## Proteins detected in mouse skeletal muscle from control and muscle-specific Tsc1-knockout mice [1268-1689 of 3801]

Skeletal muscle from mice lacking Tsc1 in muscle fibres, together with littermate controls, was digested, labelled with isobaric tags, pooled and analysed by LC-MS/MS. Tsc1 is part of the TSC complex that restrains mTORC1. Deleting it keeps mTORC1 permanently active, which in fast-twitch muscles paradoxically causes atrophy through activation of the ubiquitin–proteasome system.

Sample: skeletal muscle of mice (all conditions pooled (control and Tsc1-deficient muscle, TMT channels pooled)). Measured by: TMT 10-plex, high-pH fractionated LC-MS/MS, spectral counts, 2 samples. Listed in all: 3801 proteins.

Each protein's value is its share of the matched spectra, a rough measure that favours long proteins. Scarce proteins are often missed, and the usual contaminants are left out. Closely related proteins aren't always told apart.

• Adh1, Alcohol dehydrogenase 1 | 0.013%
• Cops3, COP9 signalosome complex subunit 3 | 0.013%
• Ftl1, Ferritin light chain 1 | 0.013%
• Gcn1, Stalled ribosome sensor GCN1 | 0.013%
• Psmb3, Proteasome subunit beta type-3 | 0.013%
• Tjp1, Tight junction protein 1 | 0.013%
• Dhrs11, Dehydrogenase/reductase SDR family member 11 | 0.013%
• Ago2, Protein argonaute-2 | 0.013%
• Akr1b10, aldose reductase | 0.013%
• Ppp1r12a, Protein phosphatase 1 regulatory subunit 12A | 0.013%
• Timm13, Mitochondrial import inner membrane translocase subunit Tim13 | 0.013%
• Clic5, Chloride intracellular channel protein 5 | 0.013%
• Cltb, Clathrin light chain B | 0.013%
• Gspt1, Eukaryotic peptide chain release factor GTP-binding subunit ERF3A | 0.013%
• Mtatp8, ATP synthase F(0) complex subunit 8 | 0.013%
• Lrrc59, Leucine-rich repeat-containing protein 59 | 0.013%
• Prps1, Ribose-phosphate pyrophosphokinase 1 | 0.013%
• Sec23a, Protein transport protein Sec23A | 0.013%
• Ociad1, OCIA domain-containing protein 1 | 0.013%
• Acy1, Aminoacylase-1 | 0.013%
• Prmt5, Protein arginine N-methyltransferase 5 | 0.013%
• Naa15, N-alpha-acetyltransferase 15, NatA auxiliary subunit | 0.013%
• Parva, Alpha-parvin | 0.013%
• Mrps26, Small ribosomal subunit protein mS26 | 0.013%
• Filip1, Filamin-A-interacting protein 1 | 0.013%
• Mtm1, Myotubularin | 0.013%
• Ruvbl2, RuvB-like 2 | 0.013%
• Myo1d, Unconventional myosin-Id | 0.013%
• Fsd2, Fibronectin type III and SPRY domain-containing protein 2 | 0.013%
• Apoo, MICOS complex subunit Mic26 | 0.013%
• Upf1, Regulator of nonsense transcripts 1 | 0.013%
• Mia2, Melanoma inhibitory activity protein 2 | 0.013%
• Rps14, Small ribosomal subunit protein uS11 | 0.013%
• Actr2, Actin-related protein 2 | 0.013%
• Apip, Methylthioribulose-1-phosphate dehydratase | 0.013%
• Slk, STE20-like serine/threonine-protein kinase | 0.013%
• Papln, Papilin | 0.013%
• Stat5b, Signal transducer and activator of transcription 5B | 0.013%
• Tbc1d4, TBC1 domain family member 4 | 0.013%
• Ganab, Neutral alpha-glucosidase AB | 0.013%
• Nmnat3, Nicotinamide/nicotinic acid mononucleotide adenylyltransferase 3 | 0.013%
• Pepd, Xaa-Pro dipeptidase | 0.013%
• Nmt1, Glycylpeptide N-tetradecanoyltransferase 1 | 0.013%
• Tns1, Tensin-1 | 0.013%
• Msra, Mitochondrial peptide methionine sulfoxide reductase | 0.013%
• Gda, Guanine deaminase | 0.013%
• G3bp1, Ras GTPase-activating protein-binding protein 1 | 0.013%
• Irgm1, Immunity-related GTPase family M protein 1 | 0.013%
• Cox7a2, Cytochrome c oxidase subunit 7A2, mitochondrial | 0.013%
• Ncam1, Neural cell adhesion molecule 1 | 0.013%
• Sdhc, Succinate dehydrogenase cytochrome b560 subunit, mitochondrial | 0.013%
• Rpl29, Large ribosomal subunit protein eL29 | 0.013%
• Rilp, Rab-interacting lysosomal protein | 0.013%
• Rcn3, Reticulocalbin-3 | 0.013%
• Apmap, Adipocyte plasma membrane-associated protein | 0.013%
• Lbr, Delta(14)-sterol reductase LBR | 0.013%
• Usp24, Ubiquitin carboxyl-terminal hydrolase 24 | 0.012%
• Dhrs7c, Dehydrogenase/reductase SDR family member 7C | 0.012%
• Tomm34, Mitochondrial import receptor subunit TOM34 | 0.012%
• Sgcb, Beta-sarcoglycan | 0.012%
• Dync1li2, Cytoplasmic dynein 1 light intermediate chain 2 | 0.012%
• Rab2a, Ras-related protein Rab-2A | 0.012%
• Nqo2, Ribosyldihydronicotinamide dehydrogenase [quinone] | 0.012%
• Septin11, Septin-11 | 0.012%
• Fis1, Mitochondrial fission 1 protein | 0.012%
• Pdlim7, PDZ and LIM domain protein 7 | 0.012%
• Stt3a, Dolichyl-diphosphooligosaccharide--protein glycosyltransferase subunit STT3A | 0.012%
• Clic1, Chloride intracellular channel protein 1 | 0.012%
• Ube3a, Ubiquitin-protein ligase E3A | 0.012%
• Impa1, Inositol monophosphatase 1 | 0.012%
• Comp, Cartilage oligomeric matrix protein | 0.012%
• Pdcd5, Programmed cell death protein 5 | 0.012%
• Mrpl41, Large ribosomal subunit protein mL41 | 0.012%
• Tbrg4, FAST kinase domain-containing protein 4 | 0.012%
• Rpl27, Large ribosomal subunit protein eL27 | 0.012%
• Mrpl1, Large ribosomal subunit protein uL1m | 0.012%
• Kgd4, Alpha-ketoglutarate dehydrogenase component 4 | 0.012%
• Ptgr2, Prostaglandin reductase 2 | 0.012%
• Kctd12, BTB/POZ domain-containing protein KCTD12 | 0.012%
• Ptpa, Serine/threonine-protein phosphatase 2A activator | 0.012%
• Vat1, Synaptic vesicle membrane protein VAT-1 homolog | 0.012%
• Pnp, Purine nucleoside phosphorylase | 0.012%
• Tmed4, Transmembrane emp24 domain-containing protein 4 | 0.012%
• Timm10, Mitochondrial import inner membrane translocase subunit Tim10 | 0.012%
• Dusp3, Dual specificity protein phosphatase 3 | 0.012%
• Ddah1, N(G),N(G)-dimethylarginine dimethylaminohydrolase 1 | 0.012%
• Igf2r, Cation-independent mannose-6-phosphate receptor | 0.012%
• Hdhd2, Haloacid dehalogenase-like hydrolase domain-containing protein 2 | 0.012%
• Nudt16, U8 snoRNA-decapping enzyme | 0.012%
• Etf1, Eukaryotic peptide chain release factor subunit 1 | 0.012%
• Mpc1, Mitochondrial pyruvate carrier 1 | 0.012%
• Itih3, Inter-alpha-trypsin inhibitor heavy chain H3 | 0.012%
• Abcf1, ATP-binding cassette sub-family F member 1 | 0.012%
• Eif3i, Eukaryotic translation initiation factor 3 subunit I | 0.012%
• Fam114a2, Protein FAM114A2 | 0.012%
• Afm, Afamin | 0.012%
• Srpra, Signal recognition particle receptor subunit alpha | 0.012%
• Col4a1, Collagen alpha-1(IV) chain | 0.012%
• Ddx19a, ATP-dependent RNA helicase DDX19A | 0.012%
• Gnb1, Guanine nucleotide-binding protein G(I)/G(S)/G(T) subunit beta-1 | 0.012%
• Mtnd4, NADH-ubiquinone oxidoreductase chain 4 | 0.012%
• Rps15, Small ribosomal subunit protein uS19 | 0.012%
• Q8VE95, UPF0598 protein C8orf82 homolog | 0.012%
• Sgcg, Gamma-sarcoglycan | 0.012%
• Mtres1, Mitochondrial transcription rescue factor 1 | 0.012%
• Pcnt, Pericentrin | 0.012%
• Oxnad1, Oxidoreductase NAD-binding domain-containing protein 1 | 0.012%
• Rad23a, UV excision repair protein RAD23 homolog A | 0.012%
• Gps1, COP9 signalosome complex subunit 1 | 0.012%
• Gpc1, Glypican-1 | 0.012%
• Ptgr3, Prostaglandin reductase-3 | 0.012%
• Mylk, Myosin light chain kinase, smooth muscle | 0.012%
• Hnrnpa0, Heterogeneous nuclear ribonucleoprotein A0 | 0.012%
• Lman1, Protein ERGIC-53 | 0.012%
• Caprin1, Caprin-1 | 0.012%
• Cpox, Oxygen-dependent coproporphyrinogen-III oxidase, mitochondrial | 0.012%
• Eif4h, Eukaryotic translation initiation factor 4H | 0.012%
• Eif3d, Eukaryotic translation initiation factor 3 subunit D | 0.012%
• Glul, Glutamine synthetase | 0.012%
• Cfb, Complement factor B | 0.012%
• Rpl34, Large ribosomal subunit protein eL34 | 0.012%
• Emc1, ER membrane protein complex subunit 1 | 0.012%
• Rps6ka3, Ribosomal protein S6 kinase alpha-3 | 0.012%
• Mapre2, Microtubule-associated protein RP/EB family member 2 | 0.012%
• Abhd11, sn-1-specific diacylglycerol lipase ABHD11 | 0.012%
• Yme1l1, ATP-dependent zinc metalloprotease YME1L1 | 0.012%
• Atp5mc1, ATP synthase F(0) complex subunit C1, mitochondrial | 0.012%
• Eps15, Epidermal growth factor receptor substrate 15 | 0.011%
• Nudc, Nuclear migration protein nudC | 0.011%
• Fkbp4, Peptidyl-prolyl cis-trans isomerase FKBP4 | 0.011%
• Nedd8, Ubiquitin-like protein NEDD8 | 0.011%
• Msi2, RNA-binding protein Musashi homolog 2 | 0.011%
• Dstn, Destrin | 0.011%
• Cul1, Cullin-1 | 0.011%
• Optn, Optineurin | 0.011%
• Erc1, ELKS/Rab6-interacting/CAST family member 1 | 0.011%
• Psmd9, 26S proteasome non-ATPase regulatory subunit 9 | 0.011%
• Ppp1r1a, Protein phosphatase 1 regulatory subunit 1A | 0.011%
• Memo1, Protein MEMO1 | 0.011%
• Parvb, Beta-parvin | 0.011%
• Glrx5, Glutaredoxin-related protein 5, mitochondrial | 0.011%
• Map1b, Microtubule-associated protein 1B | 0.011%
• Rab3gap1, Rab3 GTPase-activating protein catalytic subunit | 0.011%
• Ethe1, Persulfide dioxygenase ETHE1, mitochondrial | 0.011%
• Pfn2, Profilin-2 | 0.011%
• Mrpl46, Large ribosomal subunit protein mL46 | 0.011%
• Wnk1, Serine/threonine-protein kinase WNK1 | 0.011%
• Clint1, Clathrin interactor 1 | 0.011%
• Glg1, Golgi apparatus protein 1 | 0.011%
• Suox, Sulfite oxidase, mitochondrial | 0.011%
• Idh3b, Isocitrate dehydrogenase | 0.011%
• Phyhd1, Phytanoyl-CoA dioxygenase domain-containing protein 1 | 0.011%
• Epb41, Protein 4.1 | 0.011%
• Atp6v1e1, V-type proton ATPase subunit E 1 | 0.011%
• Cops8, COP9 signalosome complex subunit 8 | 0.011%
• Cbr4, 3-oxoacyl-[acyl-carrier-protein] reductase | 0.011%
• Phospho1, Phosphoethanolamine/phosphocholine phosphatase | 0.011%
• Ano10, Anoctamin-10 | 0.011%
• Serpinf2, Alpha-2-antiplasmin | 0.011%
• Lancl2, LanC-like protein 2 | 0.011%
• Ubac1, Ubiquitin-associated domain-containing protein 1 | 0.011%
• Gnas, Guanine nucleotide-binding protein G(s) subunit alpha isoforms XLas | 0.011%
• Nudt7, Peroxisomal coenzyme A diphosphatase NUDT7 | 0.011%
• Tmem11, Transmembrane protein 11, mitochondrial | 0.011%
• Dglucy, D-glutamate cyclase, mitochondrial | 0.011%
• Fscn1, Fascin | 0.011%
• Crkl, Crk-like protein | 0.011%
• Atxn2l, Ataxin-2-like protein | 0.011%
• Slirp, SRA stem-loop-interacting RNA-binding protein, mitochondrial | 0.011%
• Rpl11, Large ribosomal subunit protein uL5 | 0.011%
• Prrc1, Protein PRRC1 | 0.011%
• Reep5, Receptor expression-enhancing protein 5 | 0.011%
• Get3, ATPase GET3 | 0.011%
• Ldhd, Probable D-lactate dehydrogenase, mitochondrial | 0.011%
• Cops6, COP9 signalosome complex subunit 6 | 0.011%
• Micu1, Calcium uptake protein 1, mitochondrial | 0.011%
• Nutf2, Nuclear transport factor 2 | 0.011%
• Psmb6, Proteasome subunit beta type-6 | 0.011%
• Eftud2, 116 kDa U5 small nuclear ribonucleoprotein component | 0.011%
• Pabpc4, Polyadenylate-binding protein | 0.011%
• Psmd5, 26S proteasome non-ATPase regulatory subunit 5 | 0.011%
• Eno2, Gamma-enolase | 0.011%
• Mtfp1, Mitochondrial fission process protein 1 | 0.011%
• Aars2, Alanine--tRNA ligase, mitochondrial | 0.011%
• Obsl1, Obscurin-like protein 1 | 0.011%
• Styxl2, Serine/threonine/tyrosine-interacting-like protein 2 | 0.011%
• Kyat1, Kynurenine--oxoglutarate transaminase 1 | 0.011%
• Dap3, Small ribosomal subunit protein mS29 | 0.011%
• Mcam, Cell surface glycoprotein MUC18 | 0.011%
• Sms, Spermine synthase | 0.011%
• Dhx9, ATP-dependent RNA helicase A | 0.011%
• Nae1, NEDD8-activating enzyme E1 regulatory subunit | 0.011%
• Rab12, Ras-related protein Rab-12 | 0.011%
• Nudt2, Bis(5'-nucleosyl)-tetraphosphatase [asymmetrical] | 0.011%
• Srprb, Signal recognition particle receptor subunit beta | 0.011%
• Htra2, Serine protease HTRA2, mitochondrial | 0.011%
• Txndc5, Thioredoxin domain-containing protein 5 | 0.011%
• Blvrb, Flavin reductase (NADPH) | 0.011%
• Tsn, Translin | 0.011%
• Afg1l, AFG1-like ATPase | 0.011%
• Mfap5, Microfibrillar-associated protein 5 | 0.011%
• Mff, Mitochondrial fission factor | 0.011%
• Rpl3, Large ribosomal subunit protein uL3 | 0.011%
• Khsrp, Far upstream element-binding protein 2 | 0.011%
• Txnrd2, Thioredoxin reductase 2, mitochondrial | 0.011%
• Gpcpd1, Glycerophosphocholine phosphodiesterase GPCPD1 | 0.011%
• Srsf7, Serine/arginine-rich splicing factor 7 | 0.011%
• Lzic, Protein LZIC | 0.011%
• Prob1, Proline rich basic protein 1 | 0.011%
• Dhdh, Trans-1,2-dihydrobenzene-1,2-diol dehydrogenase | 0.01%
• Sdr39u1, Epimerase family protein SDR39U1 | 0.01%
• Tceal5, Transcription elongation factor A protein-like 5 | 0.01%
• Larp1, La-related protein 1 | 0.01%
• Rpl3l, Large ribosomal subunit protein uL3-like | 0.01%
• Tom1l2, TOM1-like protein 2 | 0.01%
• Hspb3, Heat shock protein beta-3 | 0.01%
• Ace, Angiotensin-converting enzyme | 0.01%
• Scfd1, Sec1 family domain-containing protein 1 | 0.01%
• Rcsd1, CapZ-interacting protein | 0.01%
• Sypl2, Synaptophysin-like protein 2 | 0.01%
• Khdrbs1, KH domain-containing, RNA-binding, signal transduction-associated protein 1 | 0.01%
• Tomm40, Mitochondrial import receptor subunit TOM40 homolog | 0.01%
• Itpa, Inosine triphosphate pyrophosphatase | 0.01%
• Pter, N-acetyltaurine hydrolase | 0.01%
• Ctbp1, C-terminal-binding protein 1 | 0.01%
• Gaa, Lysosomal alpha-glucosidase | 0.01%
• Mat2a, S-adenosylmethionine synthase isoform type-2 | 0.01%
• Plcd1, 1-phosphatidylinositol 4,5-bisphosphate phosphodiesterase delta-1 | 0.01%
• Appl1, DCC-interacting protein 13-alpha | 0.01%
• Mrps5, Small ribosomal subunit protein uS5m | 0.01%
• E0CYV9, Uncharacterized protein C4orf54 homolog | 0.01%
• Sirt2, NAD-dependent protein deacetylase sirtuin-2 | 0.01%
• Ppp1cb, Serine/threonine-protein phosphatase PP1-beta catalytic subunit | 0.01%
• Cfh, Complement factor H | 0.01%
• Faf1, FAS-associated factor 1 | 0.01%
• Cyb5a, Cytochrome b5 | 0.01%
• Acp1, Low molecular weight phosphotyrosine protein phosphatase | 0.01%
• Myof, Myoferlin | 0.01%
• Ube2f, NEDD8-conjugating enzyme UBE2F | 0.01%
• Iscu, Iron-sulfur cluster assembly enzyme ISCU | 0.01%
• Ctnnb1, Catenin beta-1 | 0.01%
• Mrc1, Macrophage mannose receptor 1 | 0.01%
• Erp44, Endoplasmic reticulum resident protein 44 | 0.01%
• H1-3, Histone H1.3 | 0.01%
• Sf3b3, Splicing factor 3B subunit 3 | 0.01%
• Ppp2r5e, Serine/threonine-protein phosphatase 2A 56 kDa regulatory subunit epsilon isoform | 0.01%
• Ampd3, AMP deaminase 3 | 0.0098%
• Map2k3, Dual specificity mitogen-activated protein kinase kinase 3 | 0.0098%
• Comt, Catechol O-methyltransferase | 0.0098%
• Rpl22, Large ribosomal subunit protein eL22 | 0.0098%
• Bzw1, eIF5-mimic protein 2 | 0.0098%
• Ubqln2, Ubiquilin-2 | 0.0098%
• Mcee, Methylmalonyl-CoA epimerase, mitochondrial | 0.0098%
• Mrpl58, Large ribosomal subunit protein mL62 | 0.0098%
• Akap9, A-kinase anchor protein 9 | 0.0098%
• Otub1, Ubiquitin thioesterase OTUB1 | 0.0098%
• Rps27, Small ribosomal subunit protein eS27 | 0.0098%
• Aarsd1, Alanyl-tRNA editing protein Aarsd1 | 0.0098%
• Slc25a42, Mitochondrial coenzyme A transporter SLC25A42 | 0.0098%
• Sord, Sorbitol dehydrogenase | 0.0098%
• Gadd45gip1, Large ribosomal subunit protein mL64 | 0.0098%
• Isoc1, Isochorismatase domain-containing protein 1 | 0.0098%
• Lars2, Probable leucine--tRNA ligase, mitochondrial | 0.0098%
• Ctsl, Procathepsin L | 0.0098%
• Kpna1, Importin subunit alpha-5 | 0.0098%
• Flad1, FAD synthase | 0.0098%
• Asb2, Ankyrin repeat and SOCS box protein 2 | 0.0098%
• Ensa, Alpha-endosulfine | 0.0098%
• Uqcr10, Cytochrome b-c1 complex subunit 9 | 0.0098%
• Acta2, Actin, aortic smooth muscle | 0.0098%
• Skt, Sickle tail protein | 0.0098%
• Cops7a, COP9 signalosome complex subunit 7a | 0.0098%
• Itih2, Inter-alpha-trypsin inhibitor heavy chain H2 | 0.0098%
• Lactb2, Endoribonuclease LACTB2 | 0.0098%
• Prkg1, cGMP-dependent protein kinase 1 | 0.0098%
• Abcd2, ATP-binding cassette sub-family D member 2 | 0.0098%
• Asph, Aspartyl/asparaginyl beta-hydroxylase | 0.0098%
• Hmox2, Heme oxygenase 2 | 0.0098%
• Ndufaf2, NADH dehydrogenase [ubiquinone] 1 alpha subcomplex assembly factor 2 | 0.0098%
• Prkcsh, Glucosidase 2 subunit beta | 0.0098%
• Tubb2a, Tubulin beta-2A chain | 0.0098%
• Dffa, DNA fragmentation factor subunit alpha | 0.0098%
• Coro7, Coronin-7 | 0.0098%
• Tmed5, Transmembrane emp24 domain-containing protein 5 | 0.0098%
• Lemd2, LEM domain-containing protein 2 | 0.0098%
• Picalm, Phosphatidylinositol-binding clathrin assembly protein | 0.0098%
• Ndufaf4, NADH dehydrogenase [ubiquinone] 1 alpha subcomplex assembly factor 4 | 0.0098%
• Rps23, Small ribosomal subunit protein uS12 | 0.0098%
• Nek9, Serine/threonine-protein kinase Nek9 | 0.0097%
• Cox6a2, Cytochrome c oxidase subunit 6A2, mitochondrial | 0.0097%
• Czib, CXXC motif containing zinc binding protein | 0.0097%
• Psme4, Proteasome activator complex subunit 4 | 0.0097%
• Mrps7, Small ribosomal subunit protein uS7m | 0.0094%
• Atox1, Copper transport protein ATOX1 | 0.0094%
• Cpped1, Serine/threonine-protein phosphatase CPPED1 | 0.0094%
• Slc12a4, Solute carrier family 12 member 4 | 0.0093%
• Mrps23, Small ribosomal subunit protein mS23 | 0.0093%
• Mrpl38, Large ribosomal subunit protein mL38 | 0.0093%
• Uchl5, Ubiquitin carboxyl-terminal hydrolase isozyme L5 | 0.0093%
• Chordc1, Cysteine and histidine-rich domain-containing protein 1 | 0.0093%
• Mrpl49, Large ribosomal subunit protein mL49 | 0.0093%
• Rcn2, Reticulocalbin-2 | 0.0093%
• Agps, Alkyldihydroxyacetonephosphate synthase, peroxisomal | 0.0093%
• Rnpep, Aminopeptidase B | 0.0093%
• Mlec, Malectin | 0.0093%
• Dusp23, Dual specificity protein phosphatase 23 | 0.0093%
• Tnpo1, Transportin-1 | 0.0093%
• Uaca, Uveal autoantigen with coiled-coil domains and ankyrin repeats | 0.0093%
• Ubr3, E3 ubiquitin-protein ligase UBR3 | 0.0093%
• Dnajb11, DnaJ homolog subfamily B member 11 | 0.0093%
• Col11a1, Collagen alpha-1(XI) chain | 0.0093%
• Set, Protein SET | 0.0093%
• Ndufaf1, Complex I intermediate-associated protein 30, mitochondrial | 0.0093%
• Vps4b, Vacuolar protein sorting-associated protein 4B | 0.0093%
• Nup93, Nuclear pore complex protein Nup93 | 0.0093%
• Napa, Alpha-soluble NSF attachment protein | 0.0093%
• Ppp6r3, Serine/threonine-protein phosphatase 6 regulatory subunit 3 | 0.0093%
• Vps29, Vacuolar protein sorting-associated protein 29 | 0.0093%
• Clic4, Chloride intracellular channel protein 4 | 0.0093%
• Alyref, THO complex subunit 4 | 0.0093%
• Lnpep, Leucyl-cystinyl aminopeptidase | 0.0093%
• Rab6a, Ras-related protein Rab-6A | 0.0093%
• Rps24, Small ribosomal subunit protein eS24 | 0.0093%
• Lamp2, Lysosome-associated membrane glycoprotein 2 | 0.0093%
• Ube2k, Ubiquitin-conjugating enzyme E2 K | 0.0093%
• Acsf3, Malonate--CoA ligase ACSF3, mitochondrial | 0.0093%
• Pcyt1a, Choline-phosphate cytidylyltransferase A | 0.0093%
• Ube2o, (E3-independent) E2 ubiquitin-conjugating enzyme UBE2O | 0.0093%
• Uqcc2, Ubiquinol-cytochrome c reductase complex assembly factor 2 | 0.0093%
• Ubap2, Ubiquitin-associated protein 2 | 0.0093%
• Add1, Alpha-adducin | 0.0093%
• Tor1aip1, Torsin-1A-interacting protein 1 | 0.0093%
• Ruvbl1, RuvB-like 1 | 0.0093%
• Prkacb, cAMP-dependent protein kinase catalytic subunit beta | 0.0093%
• Rpl36a, Large ribosomal subunit protein eL42 | 0.0093%
• Rpl38, Large ribosomal subunit protein eL38 | 0.0093%
• Ddx17, Probable ATP-dependent RNA helicase DDX17 | 0.0093%
• Ilf3, Interleukin enhancer-binding factor 3 | 0.0093%
• Mlf1, Myeloid leukemia factor 1 | 0.0093%
• Mri1, Methylthioribose-1-phosphate isomerase | 0.0093%
• Emilin1, EMILIN-1 | 0.0093%
• Pex14, Peroxisomal membrane protein PEX14 | 0.0093%
• Abra, Actin-binding Rho-activating protein | 0.0093%
• Lrrc20, Leucine-rich repeat-containing protein 20 | 0.0093%
• Map1s, Microtubule-associated protein 1S | 0.0093%
• Smc1a, Structural maintenance of chromosomes protein 1A | 0.0089%
• RtcA, RNA 3'-terminal phosphate cyclase | 0.0089%
• Cope, Coatomer subunit epsilon | 0.0089%
• Rbm3, RNA-binding protein 3 | 0.0089%
• Clec3b, Tetranectin | 0.0089%
• Gsk3b, Glycogen synthase kinase-3 beta | 0.0089%
• Pfdn5, Prefoldin subunit 5 | 0.0089%
• Abraxas2, BRISC complex subunit Abraxas 2 | 0.0089%
• Poldip2, Polymerase delta-interacting protein 2 | 0.0089%
• Cdv3, Protein CDV3 | 0.0089%
• Prkag1, 5'-AMP-activated protein kinase subunit gamma-1 | 0.0089%
• Cpne1, Copine-1 | 0.0089%
• Sar1a, Small COPII coat GTPase SAR1A | 0.0089%
• S100a13, Protein S100-A13 | 0.0089%
• Dnajc7, DnaJ homolog subfamily C member 7 | 0.0089%
• Lgalsl, Galectin-related protein | 0.0089%
• Fam98a, Protein FAM98A | 0.0089%
• Hrg, Histidine-rich glycoprotein | 0.0089%
• Amacr, Alpha-methylacyl-CoA racemase | 0.0089%
• Rap1gds1, Rap1 GTPase-GDP dissociation stimulator 1 | 0.0089%
• Lipe, Hormone-sensitive lipase | 0.0089%
• Abcf3, ATP-binding cassette sub-family F member 3 | 0.0089%
• Elavl1, ELAV-like protein 1 | 0.0089%
• Crip1, Cysteine-rich protein 1 | 0.0089%
• Actr10, Actin-related protein 10 | 0.0089%
• Drg2, Developmentally-regulated GTP-binding protein 2 | 0.0089%
• Mtnd5, NADH-ubiquinone oxidoreductase chain 5 | 0.0089%
• Trip12, E3 ubiquitin-protein ligase TRIP12 | 0.0089%
• Arfgef2, Brefeldin A-inhibited guanine nucleotide-exchange protein 2 | 0.0089%
• Tmed2, Transmembrane emp24 domain-containing protein 2 | 0.0089%
• Ndufaf7, Protein arginine methyltransferase NDUFAF7, mitochondrial | 0.0089%
• Pals2, Protein PALS2 | 0.0089%
• Sccpdh, Saccharopine dehydrogenase-like oxidoreductase | 0.0089%
• Tbcb, Tubulin-folding cofactor B | 0.0088%
• Aip, AH receptor-interacting protein | 0.0088%
• C1qbp, Complement component 1 Q subcomponent-binding protein, mitochondrial | 0.0088%
• Cisd3, CDGSH iron-sulfur domain-containing protein 3, mitochondrial | 0.0088%
• Eif2a, Eukaryotic translation initiation factor 2A | 0.0088%
• Tomm7, Mitochondrial import receptor subunit TOM7 homolog | 0.0088%
• Cbr2, Carbonyl reductase [NADPH] 2 | 0.0088%
• Acox3, Peroxisomal acyl-coenzyme A oxidase 3 | 0.0088%
• Dhx15, ATP-dependent RNA helicase DHX15 | 0.0088%
• Tsg101, Tumor susceptibility gene 101 protein | 0.0088%
• Sbds, Ribosome maturation protein SBDS | 0.0088%
• Rhot2, Mitochondrial Rho GTPase 2 | 0.0088%
• Sncg, Gamma-synuclein | 0.0088%
• Aldh3a2, Aldehyde dehydrogenase family 3 member A2 | 0.0088%
• Atpaf1, ATP synthase mitochondrial F1 complex assembly factor 1 | 0.0088%
• Mcts1, Malignant T-cell-amplified sequence 1 | 0.0088%
• Cyth1, Cytohesin-1 | 0.0088%
• Trim40, E3 ubiquitin ligase TRIM40 | 0.0088%
• Rasal3, RAS protein activator like-3 | 0.0088%
• Ccdc90b, Coiled-coil domain-containing protein 90B, mitochondrial | 0.0088%
• Tomm22, Mitochondrial import receptor subunit TOM22 homolog | 0.0088%
• Dhodh, Dihydroorotate dehydrogenase (quinone), mitochondrial | 0.0088%
• Mrpl9, Large ribosomal subunit protein bL9m | 0.0088%
• Tmem143, Transmembrane protein 143 | 0.0088%
• Erp29, Endoplasmic reticulum resident protein 29 | 0.0088%
• Stub1, E3 ubiquitin-protein ligase CHIP | 0.0088%
• Gnpat, Dihydroxyacetone phosphate acyltransferase | 0.0088%
• Micu2, Calcium uptake protein 2, mitochondrial | 0.0088%
• Ahnak2, AHNAK nucleoprotein 2 | 0.0088%
• Ctnnd1, Catenin delta-1 | 0.0088%
• Cilp2, Cartilage intermediate layer protein 2 | 0.0088%
• Cd34, Hematopoietic progenitor cell antigen CD34 | 0.0084%
• Cma1, Chymase | 0.0084%
• Ubxn1, UBX domain-containing protein 1 | 0.0084%
• Dnajc3, DnaJ homolog subfamily C member 3 | 0.0084%
• Btf3, Transcription factor BTF3 | 0.0084%
• Isca2, Iron-sulfur cluster assembly 2 homolog, mitochondrial | 0.0084%
• Fxr2, RNA-binding protein FXR2 | 0.0084%
• Gss, Glutathione synthetase | 0.0084%
• Rps20, Small ribosomal subunit protein uS10 | 0.0084%
• Hnrnpul1, Heterogeneous nuclear ribonucleoprotein U-like protein 1 | 0.0084%
• Arl8b, ADP-ribosylation factor-like protein 8B | 0.0084%
• Cst3, Cystatin-C | 0.0084%
• Acyp1, Acylphosphatase-1 | 0.0084%